Cytosolic proteome of cultured mouse mesothelial cells from a sequential liver fluke co-culture model (rows 1–352 of 4227)

Mesothelial cells line the peritoneal cavity, through which juveniles of the liver fluke Fasciola hepatica migrate on their way from the gut to the liver. In this sequential model, cultured mouse mesothelial cells were the second host cell type the juveniles encountered. This page pools the cytosolic fraction of these cells across control and co-culture conditions.

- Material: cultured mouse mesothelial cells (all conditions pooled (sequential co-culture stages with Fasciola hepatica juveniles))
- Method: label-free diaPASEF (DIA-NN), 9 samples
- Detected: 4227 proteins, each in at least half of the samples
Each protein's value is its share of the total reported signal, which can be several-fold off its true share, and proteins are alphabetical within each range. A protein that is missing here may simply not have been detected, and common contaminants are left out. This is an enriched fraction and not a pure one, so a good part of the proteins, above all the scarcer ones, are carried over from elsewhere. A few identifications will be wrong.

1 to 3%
gene	description
Actb/Actg1	Actin, cytoplasmic 1
Eef1a1	Elongation factor 1-alpha 1
Gapdh	Glyceraldehyde-3-phosphate dehydrogenase
Hsp90ab1	Heat shock protein HSP 90-beta
Hspa8	Heat shock cognate 71 kDa protein
Pkm	Pyruvate kinase PKM
Ppia	Peptidyl-prolyl cis-trans isomerase A

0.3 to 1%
gene_name	protein
Akr1b1	Aldo-keto reductase family 1 member B1
Aldoa	Fructose-bisphosphate aldolase A
Anxa2	Annexin A2
Anxa5	Annexin A5
Arhgdia	Rho GDP-dissociation inhibitor 1
Cfl1	Cofilin-1
Eef1g	Elongation factor 1-gamma
Eef2	Elongation factor 2
Eno1	Alpha-enolase
Hsp90aa1	Heat shock protein HSP 90-alpha
Ldha	L-lactate dehydrogenase A chain
Ncl	Nucleolin
Pgam1	Phosphoglycerate mutase 1
Pgk1	Phosphoglycerate kinase 1
Pgk2/Pgk1	Phosphoglycerate kinase 2
Prdx1	Peroxiredoxin-1
Prdx6	Peroxiredoxin-6
Ptges3	Prostaglandin E synthase 3
Ran	GTP-binding nuclear protein Ran
Rhoc/Rhoa	Rho-related GTP-binding protein RhoC
Rpl13	Large ribosomal subunit protein eL13
Rpl18	Large ribosomal subunit protein eL18
Rpl22	Large ribosomal subunit protein eL22
Rps18	Small ribosomal subunit protein uS13
Rps25	Small ribosomal subunit protein eS25
Rps27a	Ubiquitin-ribosomal protein eS31 fusion protein
Rps8	Small ribosomal subunit protein eS8
Rps9	Small ribosomal subunit protein uS4
S100a6	Protein S100-A6
Tkt	Transketolase
Tuba1a/Tuba1c	Tubulin alpha-1A chain
Tubb5	Tubulin beta-5 chain
Txn	Thioredoxin
Txnrd1	Thioredoxin reductase 1, cytoplasmic
Ywhae	14-3-3 protein epsilon

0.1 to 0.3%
gene	protein_name
Acta1	Actin, alpha skeletal muscle
Actn3/Actn4/Actn1	Alpha-actinin-3
Adh5	Alcohol dehydrogenase class-3
Ahcy	Adenosylhomocysteinase
Akr1a1	Aldo-keto reductase family 1 member A1
Akr1b10	aldose reductase
Akr1b8	Aldose reductase-related protein 2
Akr1e2	1,5-anhydro-D-fructose reductase
Anxa1	Annexin A1
Anxa6	Annexin A6
Arf4/Arf1/Arf5/…	ADP-ribosylation factor 4
Arl3	ADP-ribosylation factor-like protein 3
Atic	Bifunctional purine biosynthesis protein ATIC
Blvrb	Flavin reductase (NADPH)
Bzw2	eIF5-mimic protein 1
Calr	Calreticulin
Cbr1	Carbonyl reductase [NADPH] 1
Cbr3	Carbonyl reductase [NADPH] 3
Cct3	T-complex protein 1 subunit gamma
Cct4	T-complex protein 1 subunit delta
Cct6a	T-complex protein 1 subunit zeta
Cct8	T-complex protein 1 subunit theta
Clic1	Chloride intracellular channel protein 1
Cndp2	Cytosolic non-specific dipeptidase
Cpq	Carboxypeptidase Q
Dbi	Acyl-CoA-binding protein
Eef1b	Elongation factor 1-beta
Eef1d	Elongation factor 1-delta
Eif4a2/Eif4a1	Eukaryotic initiation factor 4A-II
Eif6	Eukaryotic translation initiation factor 6
Eml2	Echinoderm microtubule-associated protein-like 2
Esd	S-formylglutathione hydrolase
Ezr	Ezrin
Fabp4	Fatty acid-binding protein, adipocyte
Fasn	Fatty acid synthase
Fau	Ubiquitin-like FUBI-ribosomal protein eS30 fusion protein
Fkbp1a	Peptidyl-prolyl cis-trans isomerase FKBP1A
Fkbp3	Peptidyl-prolyl cis-trans isomerase FKBP3
Fkbp4	Peptidyl-prolyl cis-trans isomerase FKBP4
Flna	Filamin-A
Gdi2	Rab GDP dissociation inhibitor beta
Glo1	Lactoylglutathione lyase
Got1	Aspartate aminotransferase, cytoplasmic
Gpi	Glucose-6-phosphate isomerase
Gsta4	Glutathione S-transferase A4
Gstp1	Glutathione S-transferase P 1
Hmgb1	High mobility group protein B1
Hnrnpk	Heterogeneous nuclear ribonucleoprotein K
Hnrnpu	Heterogeneous nuclear ribonucleoprotein U
Hsp90b1	Endoplasmin
Hspa5	Endoplasmic reticulum chaperone BiP
Kars1	Lysine--tRNA ligase
Kpnb1	Importin subunit beta-1
Lap3	Cytosol aminopeptidase
Ldhb	L-lactate dehydrogenase B chain
Lgals1	Galectin-1
Mdh1	Malate dehydrogenase, cytoplasmic
Mif	Macrophage migration inhibitory factor
Msn	Moesin
Mtap	S-methyl-5'-thioadenosine phosphorylase
Mthfd1	C-1-tetrahydrofolate synthase, cytoplasmic
Nme1	Nucleoside diphosphate kinase A
Npm1	Nucleophosmin
Nsf	Vesicle-fusing ATPase
Nudc	Nuclear migration protein nudC
P4hb	Protein disulfide-isomerase
Pa2g4	Proliferation-associated protein 2G4
Park7	Parkinson disease protein 7 homolog
Pcna	Proliferating cell nuclear antigen
Pdia3	Protein disulfide-isomerase A3
Pebp1	Phosphatidylethanolamine-binding protein 1
Pfdn2	Prefoldin subunit 2
Pfn1	Profilin-1
Pgd	6-phosphogluconate dehydrogenase, decarboxylating
Ppa1	Inorganic pyrophosphatase
Psat1	Phosphoserine aminotransferase
Psma1	Proteasome subunit alpha type-1
Psma4	Proteasome subunit alpha type-4
Psma5	Proteasome subunit alpha type-5
Psma7	Proteasome subunit alpha type-7
Psmb1	Proteasome subunit beta type-1
Psmb2	Proteasome subunit beta type-2
Psmb7	Proteasome subunit beta type-7
Ptgr1	Prostaglandin reductase 1
Ptma	Prothymosin alpha
Rack1	Small ribosomal subunit protein RACK1
Rad23b	UV excision repair protein RAD23 homolog B
Ranbp1	Ran-specific GTPase-activating protein
Rbbp4/Rbbp7	Histone-binding protein RBBP4
Rexo2	Oligoribonuclease, mitochondrial
Rpl10	Large ribosomal subunit protein uL16
Rpl10a	Large ribosomal subunit protein uL1
Rpl11	Large ribosomal subunit protein uL5
Rpl12	Large ribosomal subunit protein uL11
Rpl13a	Large ribosomal subunit protein uL13
Rpl14	Large ribosomal subunit protein eL14
Rpl15	Large ribosomal subunit protein eL15
Rpl18a	Large ribosomal subunit protein eL20
Rpl19	Large ribosomal subunit protein eL19
Rpl23	Large ribosomal subunit protein uL14
Rpl23a	Large ribosomal subunit protein uL23
Rpl24	Large ribosomal subunit protein eL24
Rpl26	Large ribosomal subunit protein uL24
Rpl27	Large ribosomal subunit protein eL27
Rpl27a	Large ribosomal subunit protein uL15
Rpl29	Large ribosomal subunit protein eL29
Rpl3	Large ribosomal subunit protein uL3
Rpl31	Large ribosomal subunit protein eL31
Rpl32	Large ribosomal subunit protein eL32
Rpl34	Large ribosomal subunit protein eL34
Rpl35	Large ribosomal subunit protein uL29
Rpl35a	Large ribosomal subunit protein eL33
Rpl36	Large ribosomal subunit protein eL36
Rpl4	Large ribosomal subunit protein uL4
Rpl6	Large ribosomal subunit protein eL6
Rpl7	Large ribosomal subunit protein uL30
Rpl7a	Large ribosomal subunit protein eL8
Rpl8	Large ribosomal subunit protein uL2
Rplp0	Large ribosomal subunit protein uL10
Rplp2	Large ribosomal subunit protein P2
Rps10	Small ribosomal subunit protein eS10
Rps11	Small ribosomal subunit protein uS17
Rps12	Small ribosomal subunit protein eS12
Rps13	Small ribosomal subunit protein uS15
Rps14	Small ribosomal subunit protein uS11
Rps15a	Small ribosomal subunit protein uS8
Rps16	Small ribosomal subunit protein uS9
Rps19	Small ribosomal subunit protein eS19
Rps2	Small ribosomal subunit protein uS5
Rps20	Small ribosomal subunit protein uS10
Rps21	Small ribosomal subunit protein eS21
Rps26	Small ribosomal subunit protein eS26
Rps27/Rps27l	Small ribosomal subunit protein eS27
Rps28	Small ribosomal subunit protein eS28
Rps3	Small ribosomal subunit protein uS3
Rps3a	Small ribosomal subunit protein eS1
Rps4x	Small ribosomal subunit protein eS4
Rps5	Small ribosomal subunit protein uS7
Rps6	Small ribosomal subunit protein eS6
Rps7	Small ribosomal subunit protein eS7
Rpsa	Small ribosomal subunit protein uS2
Serbp1	SERPINE1 mRNA-binding protein 1
Set	Protein SET
Sh3bgrl	Adapter Sh3bgrl
Sod1	Superoxide dismutase [Cu-Zn]
Srm	Spermidine synthase
Stip1	Stress-induced-phosphoprotein 1
Sub1	Activated RNA polymerase II transcriptional coactivator p15
Sumo2	Small ubiquitin-related modifier 2
Tagln2	Transgelin-2
Taldo1	Transaldolase
Tbca	Tubulin-specific chaperone A
Tpi1	Triosephosphate isomerase
Tpm2	Tropomyosin beta chain
Tpm4	Tropomyosin alpha-4 chain
Tuba4a	Tubulin alpha-4A chain
Tubb4a	Tubulin beta-4A chain
Uba1	Ubiquitin-like modifier-activating enzyme 1
Ube2n	Ubiquitin-conjugating enzyme E2 N
Ube2v2	Ubiquitin-conjugating enzyme E2 variant 2
Usp5	Ubiquitin carboxyl-terminal hydrolase 5
Vcp	Transitional endoplasmic reticulum ATPase
Ybx1	Y-box-binding protein 1
Ywhah	14-3-3 protein eta

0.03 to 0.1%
gene_name	protein_name
Aars1	Alanine--tRNA ligase, cytoplasmic
Abcf1	ATP-binding cassette sub-family F member 1
Acat2	Acetyl-CoA acetyltransferase, cytosolic
Acly	ATP-citrate synthase
Ahnak	AHNAK nucleoprotein
Ak2	Adenylate kinase 2, mitochondrial
Aldh1a1	Aldehyde dehydrogenase 1A1
Anp32a	Acidic leucine-rich nuclear phosphoprotein 32 family member A
Anxa4	Annexin A4
Aprt	Adenine phosphoribosyltransferase
Arpc3	Actin-related protein 2/3 complex subunit 3
Arpc4	Actin-related protein 2/3 complex subunit 4
Arpc5	Actin-related protein 2/3 complex subunit 5
Cad	Multifunctional protein CAD
Calm1/Calm2/Calm3	Calmodulin-1
Capg	Macrophage-capping protein
Capzb	F-actin-capping protein subunit beta
Cavin1	Caveolae-associated protein 1
Cct2	T-complex protein 1 subunit beta
Cct5	T-complex protein 1 subunit epsilon
Cct7	T-complex protein 1 subunit eta
Cdc37	Hsp90 co-chaperone Cdc37
Cltc	Clathrin heavy chain 1
Cse1l	Exportin-2
Ctsz	Cathepsin Z
Cttn	Src substrate cortactin
Dars1	Aspartate--tRNA ligase, cytoplasmic
Ddb1	DNA damage-binding protein 1
Ddt	D-dopachrome decarboxylase
Dhfr	Dihydrofolate reductase
Dstn	Destrin
Efhd2	EF-hand domain-containing protein D2
Eif2s1	Eukaryotic translation initiation factor 2 subunit 1
Eif2s3x/Eif2s3y	Eukaryotic translation initiation factor 2 subunit 3, X-linked
Eif3a	Eukaryotic translation initiation factor 3 subunit A
Eif3i	Eukaryotic translation initiation factor 3 subunit I
Eif3j1/Eif3j2	Eukaryotic translation initiation factor 3 subunit J-A
Eif4a1	Eukaryotic initiation factor 4A-I
Eif4b	Eukaryotic translation initiation factor 4B
Eif4e	Eukaryotic translation initiation factor 4E
Eif4g1	Eukaryotic translation initiation factor 4 gamma 1
Eif5a	Eukaryotic translation initiation factor 5A-1
Elob	Elongin-B
Eprs1	Bifunctional glutamate/proline--tRNA ligase
Fus	RNA-binding protein FUS
Gart	Trifunctional purine biosynthetic protein adenosine-3
Glrx3	Glutaredoxin-3
Gss	Glutathione synthetase
Gstm1	Glutathione S-transferase Mu 1
Gstm5	Glutathione S-transferase Mu 5
Gsto1	Glutathione S-transferase omega-1
Hint1	Adenosine 5'-monophosphoramidase HINT1
Hnrnpa2b1	Heterogeneous nuclear ribonucleoproteins A2/B1
Hprt1	Hypoxanthine-guanine phosphoribosyltransferase
Hspa4	Heat shock 70 kDa protein 4
Hspb1	Heat shock protein beta-1
Huwe1	E3 ubiquitin-protein ligase HUWE1
Iars1	Isoleucine--tRNA ligase, cytoplasmic
Impa1	Inositol monophosphatase 1
Impdh2	Inosine-5'-monophosphate dehydrogenase 2
Ipo5	Importin-5
Map1lc3a/Map1lc3b	Microtubule-associated protein 1 light chain 3 alpha
Myl12b	Myosin regulatory light chain 12B
Naca	Nascent polypeptide-associated complex subunit alpha, muscle-specific form
Nap1l1	Nucleosome assembly protein 1-like 1
Nasp	Nuclear autoantigenic sperm protein
Nedd4	E3 ubiquitin-protein ligase NEDD4
Nme2	Nucleoside diphosphate kinase B
Nmt1	Glycylpeptide N-tetradecanoyltransferase 1
Nsfl1c	NSFL1 cofactor p47
Nucks1	Nuclear ubiquitous casein and cyclin-dependent kinase substrate 1
Nutf2	Nuclear transport factor 2
Ola1	Obg-like ATPase 1
Pabpc1	Polyadenylate-binding protein 1
Pafah1b2	Platelet-activating factor acetylhydrolase IB subunit alpha2
Pafah1b3	Platelet-activating factor acetylhydrolase IB subunit alpha1
Pcbp1	Poly(rC)-binding protein 1
Pdap1	28 kDa heat- and acid-stable phosphoprotein
Pfas	Phosphoribosylformylglycinamidine synthase
Pfdn6	Prefoldin subunit 6
Pgm1	Phosphoglucomutase-1
Pgm2	Phosphopentomutase
Phgdh	D-3-phosphoglycerate dehydrogenase
Pls3	Plastin-3
Pnp	Purine nucleoside phosphorylase
Ppib	Peptidyl-prolyl cis-trans isomerase B
Ppp2r1a	Serine/threonine-protein phosphatase 2A 65 kDa regulatory subunit A alpha isoform
Prdx2	Peroxiredoxin-2
Prmt1	Protein arginine N-methyltransferase 1
Prmt5	Protein arginine N-methyltransferase 5
Prps2	Ribose-phosphate pyrophosphokinase 2
Psma3	Proteasome subunit alpha type-3
Psma6	Proteasome subunit alpha type-6
Psmb5	Proteasome subunit beta type-5
Psmb6	Proteasome subunit beta type-6
Psmc1	26S proteasome regulatory subunit 4
Psmc2	26S proteasome regulatory subunit 7
Psmc3	26S proteasome regulatory subunit 6A
Psmd11	26S proteasome non-ATPase regulatory subunit 11
Psmd13	26S proteasome non-ATPase regulatory subunit 13
Psmd14	26S proteasome non-ATPase regulatory subunit 14
Psmd3	26S proteasome non-ATPase regulatory subunit 3
Psme1	Proteasome activator complex subunit 1
Rab11b/Rab11a	Ras-related protein Rab-11B
Rac1	Ras-related C3 botulinum toxin substrate 1
Rbbp7	Histone-binding protein RBBP7
Rcn3	Reticulocalbin-3
Rhoa	Transforming protein RhoA
Rpl17	Large ribosomal subunit protein uL22
Rpl21	Large ribosomal subunit protein eL21
Rpl28	Large ribosomal subunit protein eL28
Rpl30	Large ribosomal subunit protein eL30
Rpl36a	Large ribosomal subunit protein eL42
Rpl5	Large ribosomal subunit protein uL18
Rpl9	Large ribosomal subunit protein uL6
Rps17	Small ribosomal subunit protein eS17
Rps23	Small ribosomal subunit protein uS12
Rtcb	RNA-splicing ligase RtcB homolog
Sars1	Serine--tRNA ligase, cytoplasmic
Serpinb6	Serpin B6
Sh3bgrl3	SH3 domain-binding glutamic acid-rich-like protein 3
Snd1	Staphylococcal nuclease domain-containing protein 1
Snrpb	Small nuclear ribonucleoprotein-associated protein B
Snrpd3	Small nuclear ribonucleoprotein Sm D3
Sord	Sorbitol dehydrogenase
Sri	Sorcin
Srsf1	Serine/arginine-rich splicing factor 1
Ssb	Lupus La protein homolog
St13	Hsc70-interacting protein
Stmn1	Stathmin
Sumo1	Small ubiquitin-related modifier 1
Syncrip	Heterogeneous nuclear ribonucleoprotein Q
Synm	Synemin
Tagln3/Tagln2	Transgelin-3
Tcp1	T-complex protein 1 subunit alpha
Tpm3	Tropomyosin alpha-3 chain
Uba1y/Uba1	Ubiquitin-like modifier-activating enzyme 1 Y
Ube2d3	Ubiquitin-conjugating enzyme E2 D3
Ube2i	SUMO-conjugating enzyme UBC9
Ugdh	UDP-glucose 6-dehydrogenase
Vcl	Vinculin
Wars1	Tryptophan--tRNA ligase, cytoplasmic
Wdr1	WD repeat-containing protein 1
Wdr77	Methylosome protein WDR77
Ywhab	14-3-3 protein beta/alpha
Ywhaq	14-3-3 protein theta

Glycolytic enzymes (Gapdh, Pkm, Ldha, Eno1, Pgk1), translation factors and ribosomal proteins dominate. Several redox enzymes rank high, including thioredoxin, thioredoxin reductase 1, peroxiredoxins and Gsta4, as does the aldose reductase Akr1b1.